ureB – Urease subunit beta in Helicobacter pylori [P69997]

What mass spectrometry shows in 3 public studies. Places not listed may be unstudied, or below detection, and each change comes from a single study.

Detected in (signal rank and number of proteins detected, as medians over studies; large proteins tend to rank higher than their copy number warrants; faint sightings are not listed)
- cultured cells; rank 14 of 1100 (3 studies, 11 to 18)

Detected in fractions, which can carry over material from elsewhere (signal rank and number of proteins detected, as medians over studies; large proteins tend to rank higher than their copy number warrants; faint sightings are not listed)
- cultured cells, shaving supernatant; rank 3 of 800 (1 study)

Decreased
- shaving supernatant of live Helicobacter pylori strain J99 cells; trypsin shaving vs no trypsin, 10 min, unfixed cells: 1.7× (n=4)
- shaving supernatant of live Helicobacter pylori strain J99 cells; trypsin shaving vs no trypsin, 20 min, unfixed cells: 1.8× (n=4)
- shaving supernatant of live Helicobacter pylori strain J99 cells; trypsin shaving vs no trypsin, 30 min, unfixed cells: 1.9× (n=4)